== Sorbs3 Vinexin, Mus musculus ==

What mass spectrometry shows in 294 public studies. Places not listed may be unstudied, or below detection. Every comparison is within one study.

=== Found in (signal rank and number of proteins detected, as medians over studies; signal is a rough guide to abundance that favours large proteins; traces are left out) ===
- glomeruli — no. 340 of 9700 (1 study)
- orthotopic ovarian tumor — no. 150 of 930 (1 study)
- liver endothelial cells — no. 340 of 4100 (1 study)
- liver sinusoidal endothelial cells — no. 440 of 6500 (1 study)
- aortic root — no. 280 of 2400 (1 study)
- glomerular endothelial cells — no. 360 of 4000 (1 study)
- mesangial cells — no. 400 of 3500 (1 study)
- kidney glomerulus — no. 730 of 8800 (1 study)
- lung — no. 590 of 5000 (21 studies, middle half 470 to 750)
- glomerulus — no. 600 of 4200 (5 studies, 430 to 1700)
- lung tumor — no. 700 of 5500 (1 study)
- thoracic aorta — no. 900 of 7900 (1 study)
- TtT/GF cells — no. 460 of 2000 (1 study)
- nucleus pulposus — no. 690 of 4300 (1 study)
- bEnd.3 cells — no. 840 of 5300 (2 studies, 640 to 1000)
- quadriceps muscle — no. 920 of 4700 (2 studies, 430 to 1400)
- brain endothelial cells — no. 990 of 4300 (5 studies, 550 to 1500)
- cerebral microvessels — no. 810 of 2300 (1 study)
- sciatic nerve — no. 1300 of 5500 (6 studies, 930 to 2000)
- superior mesenteric artery — no. 840 of 2400 (1 study)
- cancer-associated fibroblasts — no. 1300 of 5500 (1 study)
- aorta — no. 1100 of 3600 (5 studies, 730 to 1100)
- skeletal muscle endothelial cells — no. 510 of 810 (1 study)
- forebrain — no. 1600 of 7600 (1 study)
- visceral adipose tissue — no. 1500 of 6300 (2 studies, 640 to 2300)
- cortical astrocytes — no. 1500 of 6500 (1 study)
- astrocytes — no. 1600 of 6800 (2 studies, 1100 to 2100)
- heart endothelial cells — no. 560 of 820 (1 study)
- muscle — no. 1200 of 3500 (2 studies)
- calvarial osteoblasts — no. 1400 of 4800 (1 study)
- skin fibroblasts — no. 1600 of 5400 (1 study)
- cardiac endothelial cells — no. 1000 of 2100 (1 study)
- subcutaneous adipose tissue — no. 1700 of 6200 (2 studies, 890 to 2600)
- paw skin — no. 1800 of 6900 (2 studies, 1400 to 2300)
- C2C12 cells — no. 1900 of 7200 (1 study)
- type II pneumocytes — no. 920 of 1600 (1 study)
- aortic arch — no. 1000 of 1900 (2 studies, 930 to 1100)
- epididymal white adipose tissue — no. 1700 of 5300 (4 studies, 1300 to 2400)
- gastrocnemius muscle — no. 1500 of 4100 (3 studies, 620 to 1900)
- gonadal adipose tissue — no. 1900 of 6400 (1 study)
- ovary — no. 2000 of 6900 (2 studies, 1800 to 2200)
- tenocytes — no. 1900 of 6200 (1 study)
- colon — no. 2100 of 7500 (5 studies, 810 to 3900)
- peripheral nerve — no. 1400 of 2900 (1 study)
- hepatocytes — no. 2100 of 6600 (3 studies, 2000 to 4700)
- dorsal root ganglion — no. 2300 of 7900 (3 studies, 2000 to 3100)
- left ventricle — no. 1800 of 4900 (3 studies, 1600 to 2500)
- right ventricle — no. 1800 of 5000 (2 studies, 1500 to 2200)
- alveolar type 2 cells — no. 1600 of 3700 (1 study)
- adipose tissue — no. 2100 of 6500 (1 study)
- pericytes — no. 1900 of 5000 (1 study)
- kidney cortex — no. 1100 of 1800 (1 study)
- soleus muscle — no. 1900 of 4900 (4 studies, 1600 to 2100)
- small cell lung cancer cells — no. 2000 of 5700 (1 study)
- heart left ventricle — no. 1800 of 4700 (2 studies, 1500 to 2200)
- B16 cells — no. 2100 of 5600 (1 study)
- diaphragm — no. 2200 of 6100 (1 study)
- stomach — no. 2400 of 7700 (3 studies, 2400 to 2600)
- podocytes — no. 2100 of 5500 (2 studies, 1200 to 3000)
- sublingual gland — no. 1700 of 3900 (1 study)
- submandibular gland — no. 1700 of 3900 (1 study)
- lung fibroblasts — no. 2400 of 7100 (1 study)
- C2C12 myotubes — no. 2100 of 5400 (2 studies, 2000 to 2200)
- circle of Willis — no. 1800 of 4000 (1 study)
- kidney — no. 2200 of 5800 (17 studies, middle half 1700 to 2600)
- muscle stem cells — no. 2200 of 5900 (2 studies, 1400 to 3100)
- brown adipose tissue — no. 2100 of 5300 (6 studies, 1800 to 2700)
- subcutaneous white adipose tissue — no. 2300 of 6100 (3 studies, 1900 to 2400)
- NIH-3T3 cells — no. 2200 of 5700 (3 studies, 2100 to 3300)
- peritoneal macrophages — no. 2500 of 6800 (1 study)
- fibroblasts — no. 2700 of 7900 (1 study)
- embryonic fibroblasts — no. 2500 of 6400 (22 studies, middle half 1800 to 3300)
- skeletal muscle — no. 1900 of 3700 (10 studies, middle half 1700 to 2200)
- CLU177 cells — no. 2000 of 4100 (1 study)
- heart — no. 2000 of 4100 (23 studies, middle half 1500 to 2300)
- cardiac outflow tract — no. 2500 of 6200 (1 study)
- tibialis anterior muscle — no. 1700 of 2800 (1 study)
- kidney (Mus musculus with Mouse kidney parvovirus) — no. 1400 of 2100 (1 study)
- GT1-7 cells — no. 2000 of 3700 (1 study)
- spleen — no. 2800 of 7500 (9 studies, middle half 2300 to 3500)
- MEF cells — no. 2300 of 5100 (1 study)
- B16-F10 cells — no. 2800 of 7400 (1 study)
- lymph node fibroblastic reticular cells — no. 1700 of 2800 (1 study)
- kidney tubules — no. 2600 of 6100 (2 studies, 2500 to 2700)
- large intestine — no. 2900 of 7300 (1 study)
- mIMCD-3 cells — no. 2400 of 5100 (2 studies, 2400 to 2500)
- testis — no. 2800 of 6600 (6 studies, 2300 to 4300)
- lung neutrophils — no. 2200 of 3800 (1 study)
- muscle-tendon junction — no. 2000 of 3400 (1 study)
- liver — no. 2600 of 5300 (62 studies, middle half 2000 to 2900)
- embryo head — no. 3000 of 7400 (1 study)
- proximal colon — no. 2700 of 5900 (1 study)
- tendon — no. 2100 of 3600 (1 study)
- ileum — no. 2800 of 6100 (1 study)
- RAW264.7 cells — no. 1900 of 2800 (1 study)
- colon (Mus musculus with Citrobacter rodentium) — no. 2500 of 4700 (1 study)
- reprogrammed hepatocytes — no. 2300 of 3800 (1 study)
- distal colon — no. 3000 of 6000 (1 study)
- left atrium — no. 2800 of 5300 (2 studies, 2500 to 3200)
- gonadal white adipocytes — no. 3500 of 7600 (1 study)
- cardiomyocytes — no. 3000 of 5800 (2 studies, 2600 to 3400)
- right atrium — no. 3000 of 5500 (2 studies, 2400 to 3600)
- cecum — no. 2700 of 4200 (1 study)
- round spermatids — no. 3000 of 5200 (1 study)
- E0771 cells — no. 3400 of 6000 (1 study)
- spinal cord neural stem cells — no. 3300 of 5400 (1 study)
- pancreas — no. 4100 of 7400 (2 studies, 3700 to 4500)
- brain — no. 4000 of 7100 (12 studies, middle half 3500 to 4800)
- peritoneal exudate cells — no. 3300 of 4700 (1 study)
- N9 microglia — no. 4000 of 6300 (1 study)
- NSC-34 cells — no. 4000 of 6300 (1 study)
- posterior presomitic mesoderm — no. 4500 of 7800 (1 study)
- thalamus — no. 4800 of 8800 (1 study)
- small intestine — no. 4300 of 6900 (1 study)
- intestine — no. 4600 of 7800 (2 studies, 4100 to 5200)
- cerebellum — no. 4400 of 6900 (1 study)
- hippocampus — no. 4400 of 6700 (5 studies, 3100 to 5500)
- hypothalamus — no. 4200 of 6000 (1 study)
- hepatoma cells — no. 5100 of 8600 (1 study)
- cerebral cortex — no. 5000 of 7600 (2 studies, 4600 to 5400)
- somites — no. 5100 of 7800 (1 study)
- anterior presomitic mesoderm — no. 5400 of 7800 (1 study)
- striatum — no. 5800 of 8800 (1 study)

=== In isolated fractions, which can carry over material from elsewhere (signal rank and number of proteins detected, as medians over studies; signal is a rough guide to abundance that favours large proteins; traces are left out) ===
- lung, soluble fraction — no. 190 of 1900 (1 study)
- lung, nuclear extract — no. 540 of 7400 (1 study)
- lung, insoluble fraction — no. 350 of 2000 (1 study)
- B16-F10 cells, protein aggregates — no. 330 of 1400 (1 study)
- astrocytes, culture medium — no. 650 of 3400 (1 study)
- C2C12 cells, nucleus — no. 860 of 5800 (1 study)
- liver, mitochondria — no. 550 of 2000 (1 study)
- GT1-7 cells, mitochondria — no. 860 of 3400 (1 study)
- brain microvessels, microvascular fragments — no. 1800 of 9100 (1 study)
- kidney, nuclear extract — no. 1600 of 7200 (1 study)

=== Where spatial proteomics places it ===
- plasma membrane — liver

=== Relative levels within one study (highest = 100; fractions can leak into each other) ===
- glomerular endothelial cells 100, mesangial cells 91, podocytes 23
- lung 100
- liver 100, kidney 99, brain 53
- lung 100, kidney 33, heart 31, gonadal adipose tissue 28, down to bone marrow 8
- sciatic nerve 100, paw skin 68, dorsal root ganglion 45, dorsal spinal cord 18
- fractions of neural stem cells: cytosol 100, whole 96, nucleus 41

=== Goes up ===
- Ctu1 knockout vs control, both with 50 nM rapamycin, in mouse EPP2 pancreatic cancer cells with doxycycline-induced Cas9: 1.9x (n=5)
- Elp3 knockout vs control, both with 50 nM rapamycin, in mouse EPP2 pancreatic cancer cells with doxycycline-induced Cas9: 1.9x (n=5)
- 50 nM rapamycin (40 h) vs DMSO in Ctu1 knockout cells, in mouse EPP2 pancreatic cancer cells with doxycycline-induced Cas9: 2.2x (n=5)
- 50 nM rapamycin (40 h) vs DMSO in Elp3 knockout cells, in mouse EPP2 pancreatic cancer cells with doxycycline-induced Cas9: 2x (n=5)
- AAV wild-type Rbm20 vs PBS, in wild-type mice, in hearts of mice: 1.4x (n=4)
- Suox knockout vs wild type, in liver of mice: 1.8x (n=5)
- long-acting glucagon analogue vs vehicle, chow diet, in liver of mice: 3.2x (n=4)
- long-acting glucagon analogue vs vehicle, wild type on high-fat diet, in liver of mice: 3.8x (n=4)
- 32 °C vs 37 °C, both in 350 mOsm/l medium, in quiescent primary lung fibroblasts from mice, grown to confluence in culture: 1.4x (n=2)
- valinomycin with oleic acid vs valinomycin alone, in mouse NIH-3T3 fibroblasts: quantified only in Valinomycin + oleic acid (n=3)
- Oat knockout vs heterozygous, in retina of Oat mutant mouse line: 2.8x (n=4)
- round spermatids vs late diplotene spermatocytes, in sorted male germ cells from mouse testis: 2.2x (n=3)
- early pachytene vs zygotene spermatocytes, in sorted male germ cells from mouse testis: 2x (n=3)
- high-fat diet vs control diet, in subcutaneous white adipose tissue of adult male C57BL/6 mice: 1.7x (n=6)

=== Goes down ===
- high-fat diet vs regular chow diet, 6 months, in aorta of Ldlr-deficient mice: 2.5x (n=4)
- CYLD-deficient vs wild-type, day 4 of reprogramming, in mouse embryonic fibroblasts and early iPSC colonies during reprogramming with Yamanaka factors: 1.9x (n=3)
- day 3 vs day 0 of reprogramming, CYLD-deficient, in mouse embryonic fibroblasts and early iPSC colonies during reprogramming with Yamanaka factors: 2x (n=3)
- 4 weeks high-fat diet then 4 weeks chow vs 8 weeks regular chow, in epididymal visceral white adipose tissue of mice: 6.3x (n=5)
- wild-type Citrobacter rodentium infection vs uninfected, in intestinal epithelial cells isolated from the colon of mice: 1.5x (n=2)
- partial hepatectomy vs control, in liver of mice: 1.6x (n=7)
- bleomycin-induced fibrosis at day 28 vs healthy day 0, in lung tissue of mice: 1.6x (n=4)
- bleomycin vs saline, in Vcan heterozygous mice, in lung tissue of mice: 3x (n=3)
- low arginine vs normal arginine medium, both with GCN2iB, in mouse MBEC4 brain microvascular endothelial cells: 1.5x (n=3)
- 10% vs 1% fetal calf serum (48 h), in mouse NIH 3T3 fibroblasts: 1.9x (n=3)
- valinomycin vs vehicle, in mouse NIH-3T3 fibroblasts: quantified only in DMSO control (n=3)
- IRE1 knockout vs wild type, in murine T cells: 1.5x (n=3)
- Mov10l1 conditional knockout vs littermate control, in testes of adult mice: 3.7x (n=5)

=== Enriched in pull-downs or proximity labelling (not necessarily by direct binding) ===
- GST-Zfp697 pull-down vs GST alone, in GST pull-downs from nuclear extracts of livers of adult male C57BL/6N mice: quantified only in GST-Zfp697 (n=3)

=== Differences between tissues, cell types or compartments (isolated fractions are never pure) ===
- brain capillary fraction vs whole brain lysate, in Mus musculus: quantified only in brain capillaries (n=4)
- isolated brain endothelial cells vs full brain tissue, in Mus musculus: 40x higher (n=4)
- dorsal spinal cord vs dorsal root ganglia, in Mus musculus: 2.5x lower (n=6)
- kidney vs brain, in Mus musculus: 2.9x higher (n=2)
- kidney vs brain, in Mus musculus: 1.8x higher (n=2)
- liver vs brain, in Mus musculus: 1.9x higher (n=2)
- lung vs kidney, in Mus musculus: quantified only in lung (n=3)
- lung vs liver, ZT7, in Mus musculus nuclear extract: 5.3x higher (n=3)
- lung vs liver, ZT10, in Mus musculus nuclear extract: 8.5x higher (n=3)
- nucleus vs whole cell input, in mouse neural stem cells: 2.3x lower (n=4)
- nucleus vs cytosol, in mouse neural stem cells: 2.4x lower (n=4)
- podocytes vs endothelial cells, in Mus musculus: 4.4x lower (n=5)

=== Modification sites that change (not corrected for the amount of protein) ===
- S389 phosphorylation (Q9R1Z8): long-acting glucagon analogue vs vehicle, chow diet, in liver of mice: 1.8x higher (n=4)
- S402 phosphorylation (Q9R1Z8): long-acting glucagon analogue vs vehicle, chow diet, in liver of mice: 1.8x higher (n=4)
- S412 phosphorylation (Q9R1Z8): BCNU and auranofin (2 h) vs untreated, both without insulin, in 3T3-L1 adipocytes differentiated in culture from fibroblasts: 2.6x lower (n=4)
- S412 phosphorylation (Q9R1Z8): insulin (100 nM, 10 min) vs no insulin, in dexamethasone-treated cells, in mouse 3T3-L1 adipocytes differentiated in culture: 1.6x higher (n=4)
- S459 phosphorylation (Q9R1Z8): HBSS starvation (1 h) vs fed DMEM, in ULK1-re-expressing cells, in ULK1/ULK2 double knockout mouse embryonic fibroblasts: 1.8x lower (n=5)
- S459 phosphorylation (Q9R1Z8): 32 °C vs 37 °C, both in 350 mOsm/l medium, in quiescent primary lung fibroblasts from mice, grown to confluence in culture: 1.3x higher (n=2)
- S594 phosphorylation (Q9R1Z8): HBSS starvation (1 h) vs fed DMEM, in ULK1-re-expressing cells, in ULK1/ULK2 double knockout mouse embryonic fibroblasts: 2.1x lower (n=5)
- S669 phosphorylation (Q9R1Z8): HBSS starvation (1 h) vs fed DMEM, in ULK1-re-expressing cells, in ULK1/ULK2 double knockout mouse embryonic fibroblasts: 3.6x lower (n=5)
- S669 phosphorylation (Q9R1Z8): long-acting glucagon analogue vs vehicle, chow diet, in liver of mice: 1.6x higher (n=4)
- S669 phosphorylation (Q9R1Z8): full-length Fgfr2 overexpression vs GFP, in mouse NMuMG mammary epithelial cells stably expressing the indicated construct: quantified only in Fgfr2-FL (n=4)